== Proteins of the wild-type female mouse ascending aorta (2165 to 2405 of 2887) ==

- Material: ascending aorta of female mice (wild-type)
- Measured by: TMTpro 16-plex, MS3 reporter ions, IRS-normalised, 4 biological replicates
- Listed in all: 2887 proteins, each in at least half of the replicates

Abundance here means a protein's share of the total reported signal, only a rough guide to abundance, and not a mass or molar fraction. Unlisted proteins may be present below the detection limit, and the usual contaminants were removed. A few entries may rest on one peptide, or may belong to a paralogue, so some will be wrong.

2165. Ppp5c, Serine/threonine-protein phosphatase 5  14 ppm
2166. Spon1, Spondin-1  14 ppm
2167. Hmgn1, Non-histone chromosomal protein HMG-14  14 ppm
2168. Bles03, UPF0696 protein C11orf68 homolog  14 ppm
2169. Csk, Tyrosine-protein kinase CSK  14 ppm
2170. Cetn2, Centrin-2  14 ppm
2171. Ighv1-81, Immunoglobulin heavy variable 1-81  14 ppm
2172. F3, Tissue factor  14 ppm
2173. Sh3bgrl3, SH3 domain-binding glutamic acid-rich-like protein 3  14 ppm
2174. Letmd1, LETM1 domain-containing protein 1  14 ppm
2175. Crebbp, Histone lysine acetyltransferase CREBBP  14 ppm
2176. Pcna, Proliferating cell nuclear antigen  14 ppm
2177. Myh4, Myosin-4  14 ppm
2178. Aspscr1, Tether containing UBX domain for GLUT4  14 ppm
2179. Eif4e2, Eukaryotic translation initiation factor 4E type 2  14 ppm
2180. Rars2, Probable arginine--tRNA ligase, mitochondrial  14 ppm
2181. Rbm8a, RNA-binding protein 8A  14 ppm
2182. Ndufb9, NADH dehydrogenase [ubiquinone] 1 beta subcomplex subunit 9  14 ppm
2183. Mras, Ras-related protein M-Ras  14 ppm
2184. Dhx30, ATP-dependent RNA helicase DHX30  14 ppm
2185. Clasp1, CLIP-associating protein 1  14 ppm
2186. Wdr5, WD repeat-containing protein 5  14 ppm
2187. Gp5, Platelet glycoprotein V  14 ppm
2188. Hmgb2, High mobility group protein B2  14 ppm
2189. Lancl1, Glutathione S-transferase LANCL1  14 ppm
2190. Adcy6, Adenylate cyclase type 6  14 ppm
2191. Pank4, 4'-phosphopantetheine phosphatase  14 ppm
2192. Ptprb, Receptor-type tyrosine-protein phosphatase beta  14 ppm
2193. F5, Coagulation factor V  14 ppm
2194. Cyba, Cytochrome b-245 light chain  14 ppm
2195. Acox1, Peroxisomal acyl-coenzyme A oxidase 1  14 ppm
2196. Rhoc, Rho-related GTP-binding protein RhoC  14 ppm
2197. Eri3, ERI1 exoribonuclease 3  13 ppm
2198. Tom1l2, TOM1-like protein 2  13 ppm
2199. Ufsp2, Ufm1-specific protease 2  13 ppm
2200. Coq10b, Coenzyme Q-binding protein COQ10 homolog B, mitochondrial  13 ppm
2201. Slc1a5, Neutral amino acid transporter B(0)  13 ppm
2202. Slc25a35, Solute carrier family 25 member 35  13 ppm
2203. Thoc1, THO complex subunit 1  13 ppm
2204. Ctbp1, C-terminal-binding protein 1  13 ppm
2205. Pnpla8, Calcium-independent phospholipase A2-gamma  13 ppm
2206. Cog1, Conserved oligomeric Golgi complex subunit 1  13 ppm
2207. Kctd12, BTB/POZ domain-containing protein KCTD12  13 ppm
2208. Abhd12, Lysophosphatidylserine lipase ABHD12  13 ppm
2209. Nrbp1, Nuclear receptor-binding protein  13 ppm
2210. Cox4i2, Cytochrome c oxidase subunit 4 isoform 2, mitochondrial  13 ppm
2211. Cst3, Cystatin-C  13 ppm
2212. Stk24, Serine/threonine-protein kinase 24  13 ppm
2213. Gstt3, Glutathione S-transferase theta-3  13 ppm
2214. Sf3a2, Splicing factor 3A subunit 2  13 ppm
2215. Hccs, Holocytochrome c-type synthase  13 ppm
2216. Fnta, Protein farnesyltransferase/geranylgeranyltransferase type-1 subunit alpha  13 ppm
2217. Ermp1, Endoplasmic reticulum metallopeptidase 1  13 ppm
2218. Lgals8, Galectin-8  13 ppm
2219. Tmco1, Calcium load-activated calcium channel  13 ppm
2220. Dgat1, Diacylglycerol O-acyltransferase 1  13 ppm
2221. Cdc42ep4, Cdc42 effector protein 4  13 ppm
2222. Atg3, Ubiquitin-like-conjugating enzyme ATG3  13 ppm
2223. Parp3, Protein mono-ADP-ribosyltransferase PARP3  13 ppm
2224. Derl1, Derlin-1  13 ppm
2225. Exoc6b, Exocyst complex component 6B  13 ppm
2226. Txnrd2, Thioredoxin reductase 2, mitochondrial  13 ppm
2227. Srpx, Sushi-repeat-containing protein SRPX  13 ppm
2228. Atrx, Transcriptional regulator ATRX  13 ppm
2229. Serpine1, Plasminogen activator inhibitor 1  13 ppm
2230. Mark1, Serine/threonine-protein kinase MARK1  13 ppm
2231. Sardh, Sarcosine dehydrogenase, mitochondrial  13 ppm
2232. Pmpcb, Mitochondrial-processing peptidase subunit beta  13 ppm
2233. Fnbp1, Formin-binding protein 1  13 ppm
2234. Rab11fip5, Rab11 family-interacting protein 5  13 ppm
2235. Kif13b, Kinesin family member 13B  13 ppm
2236. Galnt16, Polypeptide N-acetylgalactosaminyltransferase 16  13 ppm
2237. P01631, Ig kappa chain V-II region 26-10  13 ppm
2238. Nit1, Deaminated glutathione amidase  13 ppm
2239. Nme3, Nucleoside diphosphate kinase 3  13 ppm
2240. Serpina1d, Alpha-1-antitrypsin 1-4  13 ppm
2241. Wdr81, WD repeat-containing protein 81  13 ppm
2242. Babam1, BRISC and BRCA1-A complex member 1  13 ppm
2243. Fyco1, FYVE and coiled-coil domain-containing protein 1  13 ppm
2244. Lyz1, Lysozyme C-1  13 ppm
2245. Arhgef6, Rho guanine nucleotide exchange factor 6  13 ppm
2246. Vps13a, Intermembrane lipid transfer protein VPS13A  13 ppm
2247. Ssbp1, Single-stranded DNA-binding protein, mitochondrial  13 ppm
2248. Afg2a, ATPase family gene 2 protein homolog A  12 ppm
2249. Timm23, Mitochondrial import inner membrane translocase subunit Tim23  12 ppm
2250. Abhd14b, Putative protein-lysine deacylase ABHD14B  12 ppm
2251. Ptgs1, Prostaglandin G/H synthase 1  12 ppm
2252. Hebp1, Heme-binding protein 1  12 ppm
2253. Snap23, Synaptosomal-associated protein 23  12 ppm
2254. Metap1, Methionine aminopeptidase 1  12 ppm
2255. Rasgrp2, RAS guanyl-releasing protein 2  12 ppm
2256. Taok1, Serine/threonine-protein kinase TAO1  12 ppm
2257. Sema3f, Semaphorin-3F  12 ppm
2258. Coq7, NADPH-dependent 3-demethoxyubiquinone 3-hydroxylase, mitochondrial  12 ppm
2259. Ctcf, Transcriptional repressor CTCF  12 ppm
2260. Ppp1ca, Serine/threonine-protein phosphatase PP1-alpha catalytic subunit  12 ppm
2261. Lztfl1, Leucine zipper transcription factor-like protein 1  12 ppm
2262. Ppa1, Inorganic pyrophosphatase  12 ppm
2263. Dcaf8, DDB1- and CUL4-associated factor 8  12 ppm
2264. Smarca2, SWI/SNF-related matrix-associated actin-dependent regulator of chromatin subfamily A member 2  12 ppm
2265. Pcyt1a, Choline-phosphate cytidylyltransferase A  12 ppm
2266. M6pr, Cation-dependent mannose-6-phosphate receptor  12 ppm
2267. Srsf9, Serine/arginine-rich splicing factor 9  12 ppm
2268. Cemip2, Cell surface hyaluronidase  12 ppm
2269. Bmp1, Bone morphogenetic protein 1  12 ppm
2270. Tcof1, Treacle protein  12 ppm
2271. Tnks1bp1, 182 kDa tankyrase-1-binding protein  12 ppm
2272. Samd4a, Protein Smaug homolog 1  12 ppm
2273. Crot, Peroxisomal carnitine O-octanoyltransferase  12 ppm
2274. Egfr, Epidermal growth factor receptor  12 ppm
2275. Ppp2r5d, Serine/threonine-protein phosphatase 2A 56 kDa regulatory subunit  12 ppm
2276. Cgnl1, Cingulin-like protein 1  12 ppm
2277. Blvra, Biliverdin reductase A  12 ppm
2278. Lrch1, Leucine-rich repeat and calponin homology domain-containing protein 1  12 ppm
2279. Rab24, Ras-related protein Rab-24  12 ppm
2280. Eps15, Epidermal growth factor receptor substrate 15  12 ppm
2281. Hrg, Histidine-rich glycoprotein  12 ppm
2282. Denr, Density-regulated protein  12 ppm
2283. Lrrfip2, Leucine-rich repeat flightless-interacting protein 2  12 ppm
2284. Eif3g, Eukaryotic translation initiation factor 3 subunit G  12 ppm
2285. Folh1, Glutamate carboxypeptidase 2  12 ppm
2286. Bak1, Bcl-2 homologous antagonist/killer  12 ppm
2287. Ccdc102a, Coiled-coil domain-containing protein 102A  12 ppm
2288. Gorasp2, Golgi reassembly-stacking protein 2  12 ppm
2289. Nrm, Nurim  12 ppm
2290. Arl2, ADP-ribosylation factor-like protein 2  12 ppm
2291. Ece1, Endothelin-converting enzyme 1  12 ppm
2292. Srm, Spermidine synthase  12 ppm
2293. Scaf1, Splicing factor, arginine/serine-rich 19  12 ppm
2294. Fcsk, L-fucose kinase  12 ppm
2295. Ash2l, Set1/Ash2 histone methyltransferase complex subunit ASH2  12 ppm
2296. Cdc16, Cell division cycle protein 16 homolog  12 ppm
2297. Abcf1, ATP-binding cassette sub-family F member 1  12 ppm
2298. Dctn5, Dynactin subunit 5  12 ppm
2299. Znf512, Zinc finger protein 512  12 ppm
2300. Cd82, CD82 antigen  11 ppm
2301. Tmem87a, Transmembrane protein 87A  11 ppm
2302. Smarcb1, SWI/SNF-related matrix-associated actin-dependent regulator of chromatin subfamily B member 1  11 ppm
2303. Dmpk, Myotonin-protein kinase  11 ppm
2304. Rilpl1, RILP-like protein 1  11 ppm
2305. Tomm34, Mitochondrial import receptor subunit TOM34  11 ppm
2306. Cherp, Calcium homeostasis endoplasmic reticulum protein  11 ppm
2307. Strip1, Striatin-interacting protein 1  11 ppm
2308. Rtn4ip1, NAD(P)H oxidoreductase RTN4IP1, mitochondrial  11 ppm
2309. Uba6, Ubiquitin-like modifier-activating enzyme 6  11 ppm
2310. Triobp, TRIO and F-actin-binding protein  11 ppm
2311. G3bp2, Ras GTPase-activating protein-binding protein 2  11 ppm
2312. Man2a1, Alpha-mannosidase 2  11 ppm
2313. Pdk2, [Pyruvate dehydrogenase (acetyl-transferring)] kinase isozyme 2, mitochondrial  11 ppm
2314. Lbr, Delta(14)-sterol reductase LBR  11 ppm
2315. Cbx5, Chromobox protein homolog 5  11 ppm
2316. Golga5, Golgin subfamily A member 5  11 ppm
2317. Ppp1r14a, Protein phosphatase 1 regulatory subunit 14A  11 ppm
2318. Nudt16, U8 snoRNA-decapping enzyme  11 ppm
2319. Necap2, Adaptin ear-binding coat-associated protein 2  11 ppm
2320. Ttll12, Tubulin--tyrosine ligase-like protein 12  11 ppm
2321. Akap13, A-kinase anchor protein 13  11 ppm
2322. Ckmt2, Creatine kinase S-type, mitochondrial  11 ppm
2323. Mtfr1l, Mitochondrial fission regulator 1-like  11 ppm
2324. Pkp4, Plakophilin-4  11 ppm
2325. Rdh14, Retinol dehydrogenase 14  11 ppm
2326. Dhx29, ATP-dependent RNA helicase DHX29  11 ppm
2327. Acad10, Acyl-CoA dehydrogenase family member 10  11 ppm
2328. Stk38, Serine/threonine-protein kinase 38  11 ppm
2329. Ptges2, Prostaglandin E synthase 2  11 ppm
2330. Jam3, Junctional adhesion molecule C  11 ppm
2331. Tamm41, Phosphatidate cytidylyltransferase, mitochondrial  11 ppm
2332. Erlec1, Endoplasmic reticulum lectin 1  11 ppm
2333. Nup107, Nuclear pore complex protein Nup107  10 ppm
2334. Nup214, Nuclear pore complex protein Nup214  10 ppm
2335. Nox4, NADPH oxidase 4  10 ppm
2336. Vps45, Vacuolar protein sorting-associated protein 45  10 ppm
2337. Nbas, Neuroblastoma-amplified sequence  10 ppm
2338. Cdk5rap3, CDK5 regulatory subunit-associated protein 3  10 ppm
2339. Npr2, Atrial natriuretic peptide receptor 2  10 ppm
2340. Inppl1, Phosphatidylinositol 3,4,5-trisphosphate 5-phosphatase 2  10 ppm
2341. Son, Protein SON  10 ppm
2342. Lancl3, LanC-like protein 3  10 ppm
2343. Clint1, Clathrin interactor 1  10 ppm
2344. Stat1, Signal transducer and activator of transcription 1  10 ppm
2345. Stk3, Serine/threonine-protein kinase 3  10 ppm
2346. Dtymk, Thymidylate kinase  10 ppm
2347. U2surp, U2 snRNP-associated SURP motif-containing protein  10 ppm
2348. Ahsg, Alpha-2-HS-glycoprotein  10 ppm
2349. U2af1, Splicing factor U2AF 35 kDa subunit  10 ppm
2350. Spcs3, Signal peptidase complex subunit 3  10 ppm
2351. Cd163, Scavenger receptor cysteine-rich type 1 protein M130  10 ppm
2352. Septin4, Septin-4  10 ppm
2353. Ror1, Inactive tyrosine-protein kinase transmembrane receptor ROR1  10 ppm
2354. Iah1, Isoamyl acetate-hydrolyzing esterase 1 homolog  10 ppm
2355. Pitpnm2, Membrane-associated phosphatidylinositol transfer protein 2  10 ppm
2356. Abca2, ATP-binding cassette sub-family A member 2  10 ppm
2357. Ints1, Integrator complex subunit 1  10 ppm
2358. Trim56, E3 ubiquitin-protein ligase TRIM56  10 ppm
2359. Acat2, Acetyl-CoA acetyltransferase, cytosolic  10 ppm
2360. Tcn2, Transcobalamin-2  10 ppm
2361. Vnn1, Pantetheinase  10 ppm
2362. Cbx1, Chromobox protein homolog 1  10 ppm
2363. Faf1, FAS-associated factor 1  10 ppm
2364. Gnai1, Guanine nucleotide-binding protein G(i) subunit alpha-1  10 ppm
2365. Exosc4, Exosome complex component RRP41  10 ppm
2366. Wbp2, WW domain-binding protein 2  10 ppm
2367. Ppox, Protoporphyrinogen oxidase  9.9 ppm
2368. Trip10, Cdc42-interacting protein 4  9.9 ppm
2369. Fzd2, Frizzled-2  9.9 ppm
2370. Pcm1, Pericentriolar material 1 protein  9.9 ppm
2371. Syne3, Nesprin-3  9.9 ppm
2372. Plpp1, Phospholipid phosphatase 1  9.8 ppm
2373. Ttr, Transthyretin  9.8 ppm
2374. Impdh2, Inosine-5'-monophosphate dehydrogenase 2  9.8 ppm
2375. Prps2, Ribose-phosphate pyrophosphokinase 2  9.8 ppm
2376. Ndufaf3, NADH dehydrogenase [ubiquinone] 1 alpha subcomplex assembly factor 3  9.8 ppm
2377. Phldb2, Pleckstrin homology-like domain family B member 2  9.8 ppm
2378. Gcat, 2-amino-3-ketobutyrate coenzyme A ligase, mitochondrial  9.7 ppm
2379. Tsnax, Translin-associated protein X  9.7 ppm
2380. Znf638, Zinc finger protein 638  9.7 ppm
2381. Pex14, Peroxisomal membrane protein PEX14  9.7 ppm
2382. Paip1, Polyadenylate-binding protein-interacting protein 1  9.7 ppm
2383. Rab6b, Ras-related protein Rab-6B  9.7 ppm
2384. Nfs1, Cysteine desulfurase  9.7 ppm
2385. Dguok, Deoxyguanosine kinase, mitochondrial  9.7 ppm
2386. Mtx2, Metaxin-2  9.7 ppm
2387. Srsf10, Serine/arginine-rich splicing factor 10  9.6 ppm
2388. Plxna4, Plexin-A4  9.6 ppm
2389. Afdn, Afadin  9.5 ppm
2390. Prpsap2, Phosphoribosyl pyrophosphate synthase-associated protein 2  9.5 ppm
2391. Abca8b, ABC-type organic anion transporter ABCA8B  9.5 ppm
2392. Xpo7, Exportin-7  9.5 ppm
2393. Erbin, Erbin  9.5 ppm
2394. Fbxo2, F-box only protein 2  9.5 ppm
2395. Mia3, Transport and Golgi organization protein 1 homolog  9.4 ppm
2396. Arpc1a, Actin-related protein 2/3 complex subunit 1A  9.4 ppm
2397. Lipe, Hormone-sensitive lipase  9.4 ppm
2398. Aup1, Lipid droplet-regulating VLDL assembly factor AUP1  9.4 ppm
2399. Nfib, Nuclear factor 1 B-type  9.4 ppm
2400. Bpnt1, 3'(2'),5'-bisphosphate nucleotidase 1  9.4 ppm
2401. Hsd11b1, 11-beta-hydroxysteroid dehydrogenase 1  9.4 ppm
2402. Mlycd, Malonyl-CoA decarboxylase, mitochondrial  9.3 ppm
2403. Plxna2, Plexin-A2  9.3 ppm
2404. Zw10, Centromere/kinetochore protein zw10 homolog  9.3 ppm
2405. Gatad2a, Transcriptional repressor p66 alpha  9.3 ppm